Title: NUDT4 (Diphosphoinositol polyphosphate phosphohydrolase 2) in Homo sapiens (entries 1 to 233 of 467)

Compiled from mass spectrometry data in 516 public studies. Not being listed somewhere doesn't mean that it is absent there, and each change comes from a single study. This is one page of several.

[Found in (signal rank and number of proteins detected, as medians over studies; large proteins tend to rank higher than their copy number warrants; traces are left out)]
Ewing sarcoma cells | no. 620 of 7300 (1 study)
neuroepithelial stem cells | no. 700 of 3200 (1 study)
cardiac organoids | no. 880 of 5100 (2 studies, 880 to 890)
lentoid bodies | no. 1200 of 8700 (1 study)
SW620 cells | no. 1200 of 6800 (3 studies, 840 to 1400)
IMR-90 cells | no. 1200 of 7500 (1 study)
HEL cells | no. 1100 of 5500 (1 study)
prostate | no. 1000 of 4700 (2 studies, 790 to 1200)
anterior lens capsule | no. 1100 of 5500 (1 study)
SW480 cells | no. 1300 of 7900 (5 studies, 1200 to 2800)
ReN-derived astrocytes | no. 740 of 2300 (1 study)
brain microvascular endothelial cells | no. 1100 of 4900 (5 studies, 720 to 3400)
AGS cells | no. 1200 of 5300 (3 studies, 980 to 1400)
endothelial colony forming cells | no. 1500 of 8300 (1 study)
iPSC-derived cardiomyocytes | no. 1100 of 4600 (6 studies, 760 to 4300)
KM12C cells | no. 1400 of 6800 (1 study)
SupT1 cells | no. 830 of 2300 (1 study)
trophectoderm-like cells | no. 1600 of 8600 (1 study)
HMEC-1 cells | no. 1000 of 3300 (1 study)
PSN1 cells | no. 1700 of 8900 (1 study)
hepatocyte-like cells | no. 1000 of 3300 (1 study)
aortic endothelial cells | no. 1400 of 6100 (2 studies, 1200 to 1600)
cardiac endothelial cells | no. 1700 of 8400 (1 study)
midbrain organoids | no. 1400 of 6300 (1 study)
umbilical vein endothelial cells | no. 1400 of 5900 (3 studies, 710 to 4100)
cardiac microtissue | no. 1100 of 3300 (1 study)
colorectal adenoma | no. 1400 of 5200 (2 studies)
kidney organoids | no. 1100 of 3500 (1 study)
K562 cells | no. 1500 of 5900 (19 studies, middle half 1300 to 2200)
EA.hy926 cells | no. 1700 of 7900 (2 studies, 1500 to 1900)
HUVEC | no. 1400 of 5400 (6 studies, 940 to 2700)
lung endothelial cells | no. 1800 of 8500 (1 study)
blood outgrowth endothelial cells | no. 1800 of 8300 (1 study)
KM12SM cells | no. 1700 of 6700 (1 study)
skin organoid epidermis | no. 1700 of 7100 (1 study)
liver endothelial cells | no. 1900 of 8400 (1 study)
rectal cancer | no. 1300 of 4000 (1 study)
coronary artery endothelial cells | no. 1400 of 4700 (3 studies, 1100 to 1800)
brain endothelial cells | no. 1900 of 8500 (1 study)
LGG275 astrocytoma cells | no. 1500 of 5300 (1 study)
medulloblastoma tumor | no. 1900 of 8300 (1 study)
NT2-D1 cells | no. 1500 of 4800 (1 study)
MEL202 R625G-DEG cells | no. 1900 of 7900 (1 study)
SK-MEL-2 cells | no. 1700 of 6600 (1 study)
adrenal gland | no. 1800 of 6900 (2 studies, 1100 to 2500)
Merkel cell carcinoma xenograft tumor (Homo sapiens with Mus musculus) | no. 2300 of 11000 (1 study)
left ventricle myocardium | no. 1200 of 2800 (1 study)
kidney endothelial cells | no. 2100 of 8500 (1 study)
SQ20B cells | no. 1300 of 3200 (1 study)
SET-2 cells | no. 1800 of 5900 (1 study)
articular chondrocytes | no. 2000 of 7200 (1 study)
prostate cancer organoids | no. 2000 of 7100 (1 study)
BT-474 cells | no. 1800 of 5800 (4 studies, 1400 to 3700)
hepatic progenitor cells | no. 1400 of 3400 (1 study)
RPE1 cells | no. 1500 of 4300 (2 studies, 1100 to 2000)
HPAC cells | no. 1100 of 2200 (2 studies, 970 to 1200)
NUGC cells | no. 1100 of 2200 (1 study)
blastocyst | no. 1800 of 5800 (1 study)
blood | no. 1400 of 3400 (1 study)
WM239A cells | no. 2000 of 7200 (1 study)
interventricular septum | no. 1700 of 5400 (1 study)
bronchoalveolar lavage fluid | no. 1600 of 4600 (1 study)
heart | no. 1600 of 4200 (3 studies, 1100 to 1700)
gingival fibroblasts (Homo sapiens with Human alphaherpesvirus 1) | no. 1700 of 5200 (1 study)
brain | no. 1700 of 4900 (4 studies, 1000 to 2500)
SCC61 cells | no. 1400 of 3300 (1 study)
U1 cells (Homo sapiens with Human immunodeficiency virus 1) | no. 2000 of 6400 (1 study)
temporal cortex | no. 1800 of 5300 (1 study)
AsPC-1 cells | no. 1200 of 2500 (1 study)
CFPAC-1 cells | no. 1200 of 2200 (2 studies, 1100 to 1200)
MEG-01 cells | no. 2100 of 7300 (2 studies, 2100 to 2200)
UPMD2 cells | no. 1400 of 3200 (1 study)
CA1 region of hippocampus | no. 1900 of 5300 (1 study)
iPSC-derived cardioids | no. 1700 of 4600 (1 study)
HCA2 fibroblasts | no. 1100 of 2000 (1 study)
left atrial appendage | no. 1200 of 2200 (1 study)
astrocytes | no. 1500 of 3200 (2 studies, 1300 to 1600)
SNU-387 cells | no. 2100 of 6300 (2 studies, 960 to 3200)
skeletal muscle | no. 1300 of 2400 (3 studies, 1100 to 1800)
medulloblastoma | no. 2300 of 7700 (2 studies, 1900 to 2700)
JSQ-3 cells | no. 1500 of 3300 (1 study)
right atrium | no. 1900 of 5200 (2 studies, 1700 to 2100)
vertebra bone marrow | no. 2000 of 5400 (1 study)
sperm | no. 1600 of 3800 (4 studies, 870 to 1700)
ventricular zone | no. 1400 of 2600 (1 study)
T47D cells | no. 1900 of 4800 (3 studies, 1600 to 2300)
dermal microvascular endothelial cells | no. 2200 of 6500 (1 study)
KMS-34 cells | no. 1900 of 4700 (1 study)
HPAF-II cells | no. 1700 of 3800 (2 studies, 1300 to 2000)
HepG2 cells | no. 2300 of 7200 (13 studies, middle half 2000 to 3200)
cerebral cortex | no. 2100 of 5600 (3 studies, 1500 to 3400)
occipital cortex | no. 1700 of 3800 (1 study)
iPSC-derived cardiac cells | no. 2300 of 6800 (1 study)
jejunal enteroids | no. 2300 of 6700 (1 study)
left ventricle | no. 2000 of 5000 (5 studies, 1500 to 3300)
cardiac fibroblasts | no. 1800 of 3900 (1 study)
SW480 and SW620 cells | no. 1700 of 3700 (1 study)
white matter | no. 2100 of 5200 (2 studies)
exocrine pancreas | no. 2400 of 6700 (1 study)
iPSC-derived cardiomyocyte differentiation culture | no. 1900 of 4400 (1 study)
HT-29 cells | no. 2500 of 7500 (5 studies, 1300 to 4500)
U251 cells | no. 2200 of 5700 (2 studies, 920 to 3500)
kidney cortex | no. 2300 of 6200 (1 study)
HEL92.1.7 cells | no. 2200 of 5800 (1 study)
DLD-1 cells | no. 2400 of 6600 (5 studies, 2000 to 3700)
OECM-1 cells | no. 2400 of 6700 (1 study)
stem cell-derived cardiomyocyte aggregates | no. 1900 of 4000 (1 study)
vertebra | no. 2300 of 5700 (1 study)
T24 cells | no. 2300 of 6100 (2 studies, 910 to 3700)
Jurkat cells | no. 2400 of 6700 (8 studies, middle half 2400 to 3700)
intestinal organoid monolayers (Homo sapiens with microbial community) | no. 2400 of 6300 (1 study)
colorectal tumor | no. 3000 of 10000 (1 study)
SW48 cells | no. 1800 of 3400 (1 study)
HCT-15 cells | no. 2300 of 5900 (2 studies, 2100 to 2500)
pelvis | no. 2300 of 5400 (1 study)
colon goblet cells | no. 2500 of 6800 (1 study)
melanoma | no. 2600 of 7300 (3 studies, 1600 to 4200)
cerebral organoids | no. 2500 of 6500 (4 studies, 1000 to 2900)
transplanted colon organoids | no. 2100 of 4700 (1 study)
K029A cells | no. 2500 of 6600 (1 study)
synovial fibroblasts | no. 2400 of 6000 (1 study)
cortical plate | no. 1600 of 2600 (1 study)
teratoma | no. 1800 of 3400 (1 study)
Capan-2 cells | no. 2200 of 4900 (1 study)
endothelial cells | no. 2100 of 4300 (1 study)
AML cells | no. 2600 of 6600 (1 study)
pancreatic islets | no. 2400 of 5800 (2 studies, 2300 to 2500)
BE(2)-C cells | no. 2300 of 5400 (2 studies, 2300 to 2400)
embryonic stem cells | no. 3000 of 9000 (3 studies, 2900 to 4300)
pancreatic cancer cell lines | no. 1900 of 3500 (1 study)
colorectal cancer organoid cells | no. 2200 of 4700 (2 studies, 1900 to 2500)
92-1 cells | no. 1800 of 2900 (1 study)
olfactory bulb | no. 1800 of 3000 (2 studies, 1200 to 2300)
JeKo-1 cells | no. 2400 of 5500 (1 study)
A375 cells | no. 2500 of 6200 (8 studies, middle half 2500 to 2700)
prostate cancer cells | no. 3200 of 9600 (1 study)
blood neutrophils | no. 2200 of 4400 (4 studies, 1900 to 2200)
T cells | no. 2200 of 4400 (1 study)
left atrium | no. 2400 of 5300 (1 study)
induced hepatocytes | no. 2500 of 5900 (1 study)
NCI-H292 cells | no. 2600 of 6000 (1 study)
pluripotent stem cells | no. 2500 of 5600 (1 study)
VL-17A cells | no. 2600 of 6100 (1 study)
skin | no. 2400 of 5200 (3 studies, 2100 to 2800)
hippocampus | no. 2200 of 4200 (3 studies, 2000 to 2800)
H441 cells | no. 3000 of 7700 (2 studies, 2200 to 3800)
UPMM2 cells | no. 1800 of 3000 (1 study)
HD-MB03 cells | no. 2200 of 4300 (2 studies, 2100 to 2400)
OCI-AML3 cells | no. 2200 of 4300 (3 studies, 1900 to 3000)
urinary bladder | no. 2300 of 4600 (1 study)
BJ-5ta cells | no. 2700 of 6400 (1 study)
myotubes | no. 2400 of 4800 (1 study)
exocrine pancreas parenchyma | no. 1700 of 2500 (1 study)
SK-N-BE(2)-C cells | no. 2400 of 4700 (1 study)
dentate gyrus | no. 2400 of 4900 (1 study)
A549 cells (Homo sapiens with Influenza A virus) | no. 3000 of 7300 (2 studies, 740 to 5200)
heart left ventricle | no. 2300 of 4300 (4 studies, 940 to 3500)
UPMM3 cells | no. 2000 of 3200 (1 study)
skull | no. 2500 of 5100 (1 study)
MD55A3 cells | no. 3000 of 7700 (1 study)
MDA-MB-231 cells | no. 2600 of 5700 (15 studies, middle half 2100 to 3200)
differentiated neurons | no. 2000 of 3200 (1 study)
22Rv1 cells | no. 2800 of 6300 (4 studies, 2400 to 4900)
BeWo b30 cells | no. 2200 of 4000 (1 study)
aortic smooth muscle cells | no. 2500 of 5300 (1 study)
HEK293T cells | no. 2900 of 7100 (14 studies, middle half 2200 to 4500)
pancreas | no. 2800 of 6300 (2 studies, 2300 to 3300)
colon organoids | no. 3000 of 7500 (1 study)
choroid plexus organoids | no. 2800 of 6300 (1 study)
BT-549 cells | no. 2800 of 6100 (2 studies, 2200 to 3300)
substantia nigra | no. 2600 of 5200 (1 study)
peripheral blood AML blasts | no. 2700 of 5500 (1 study)
entorhinal cortex | no. 2500 of 4800 (1 study)
middle temporal gyrus | no. 2000 of 3200 (1 study)
frontal cortex | no. 2200 of 3900 (4 studies, 1600 to 3300)
telencephalic organoids | no. 2700 of 5900 (1 study)
neural stem cells | no. 3300 of 8400 (2 studies, 3000 to 3600)
keratinocytes | no. 2400 of 4600 (2 studies, 2400 to 2500)
perirhinal cortex | no. 2500 of 4900 (1 study)
retina | no. 2300 of 4100 (2 studies, 600 to 4000)
A375R cells | no. 2700 of 5600 (1 study)
HMy2.C1R cells | no. 3200 of 7700 (1 study)
iPSC-derived endothelial cells | no. 3000 of 6700 (1 study)
CD8+ T cells | no. 2000 of 2900 (1 study)
pancreatic neuroendocrine neoplasm | no. 3000 of 7000 (1 study)
hepatocytes | no. 2400 of 4500 (1 study)
HFFF-TERT fibroblasts (Homo sapiens with human cytomegalovirus) | no. 3100 of 7300 (1 study)
U-937 cells | no. 2900 of 6100 (2 studies, 2300 to 3400)
OCI cells | no. 2000 of 2900 (1 study)
KM12 cells | no. 3000 of 6700 (1 study)
EBC-1 cells | no. 3100 of 7100 (1 study)
2102Ep cells | no. 2100 of 3200 (1 study)
Hs 578T cells | no. 2800 of 5500 (1 study)
internal thoracic artery endothelial cells | no. 2100 of 3000 (1 study)
induced neurons | no. 3300 of 7600 (3 studies, 2300 to 5400)
A2780 cells | no. 3300 of 7600 (2 studies, 3200 to 3400)
UT-7 cells | no. 2900 of 5900 (1 study)
urothelial cells | no. 3300 of 7500 (1 study)
induced pluripotent stem cells | no. 3400 of 7800 (11 studies, middle half 2900 to 4100)
OE33 cells | no. 2800 of 5500 (1 study)
SK-BR-3 cells | no. 2900 of 5700 (2 studies, 1900 to 3900)
SD-1 cells | no. 2900 of 5700 (1 study)
mesenchymal stem cells | no. 3400 of 7500 (1 study)
RKO cells | no. 3300 of 7300 (3 studies, 2700 to 3600)
MCF10A cells | no. 3300 of 7400 (3 studies, 3000 to 3600)
MCF-7 cells | no. 3100 of 6400 (13 studies, middle half 2700 to 4400)
thoracic aorta | no. 3200 of 6800 (1 study)
HCT116 cells | no. 3100 of 6500 (14 studies, middle half 2700 to 3800)
DU145 cells | no. 3100 of 6200 (2 studies)
urothelial cells (Homo sapiens with BK polyomavirus) | no. 3400 of 7500 (1 study)
stratum corneum | no. 2300 of 3500 (1 study)
bone marrow mesenchymal stromal cells | no. 3000 of 5800 (1 study)
low-density neutrophils | no. 2200 of 3200 (1 study)
dermal fibroblasts | no. 3000 of 5700 (3 studies, 2700 to 3100)
neural progenitor cells | no. 3200 of 6500 (2 studies, 3100 to 3300)
LNCaP cells | no. 3100 of 6300 (3 studies, 2200 to 3400)
KARPAS-45 cells | no. 2300 of 3400 (1 study)
CD34+ bone marrow cells | no. 2600 of 4100 (1 study)
femoral artery | no. 2400 of 3600 (1 study)
skull bone marrow | no. 2700 of 4300 (1 study)
Ewing sarcoma xenograft tumors (Homo sapiens with Mus musculus) | no. 3000 of 5600 (1 study)
lymphoma cell lines | no. 3900 of 9100 (1 study)
A549 cells | no. 3500 of 7300 (11 studies, middle half 3400 to 4100)
colon mucosa | no. 2700 of 4200 (1 study)
iPSC-derived retinal pigment epithelium | no. 3600 of 7600 (1 study)
monocyte-derived macrophages | no. 3100 of 5800 (2 studies, 3100 to 3200)
kidney tubulointerstitium | no. 3400 of 6800 (1 study)
colon | no. 2800 of 4600 (2 studies, 2700 to 3000)
Kasumi-1 cells | no. 3000 of 5200 (2 studies, 2100 to 3900)
breast tumor | no. 2900 of 4900 (3 studies, 2000 to 3000)
premotor cortex | no. 2500 of 3700 (1 study)
NCI-H2030 cells | no. 3300 of 6200 (1 study)
ChiPS4 cells | no. 2600 of 3900 (1 study)